# ALDH4A1 – Multifunctional fusion protein in Chlorocebus sabaeus [A0A0D9S8E6]

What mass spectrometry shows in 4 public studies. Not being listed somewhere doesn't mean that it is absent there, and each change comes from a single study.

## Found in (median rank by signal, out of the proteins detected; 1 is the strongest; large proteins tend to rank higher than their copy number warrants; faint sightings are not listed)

* Vero E6 cells (Chlorocebus sabaeus with Severe acute respiratory syndrome coronavirus 2)	no. 1300 of 4400 (3 studies, 630 to 2700)
* COS-7 cells	no. 2800 of 7900 (1 study)
* Vero E6 cells	no. 2600 of 6100 (1 study)